U6 snRNA-associated Sm-like protein LSm3 (lsm3), Danio rerio [E7EZE6]

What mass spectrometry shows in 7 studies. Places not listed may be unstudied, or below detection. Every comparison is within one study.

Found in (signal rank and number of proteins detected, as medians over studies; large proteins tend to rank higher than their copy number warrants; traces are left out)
  endothelial cells	#460 of 2000 (1 study)
  liver	#990 of 5200 (1 study)
  larva	#2200 of 6000 (1 study)
  PAC2 cells	#2400 of 6400 (1 study)
  embryo	#2000 of 3800 (1 study)
  atrium	#2700 of 5300 (1 study)
  sperm	#2500 of 4700 (1 study)
  ventricle	#2900 of 5000 (1 study)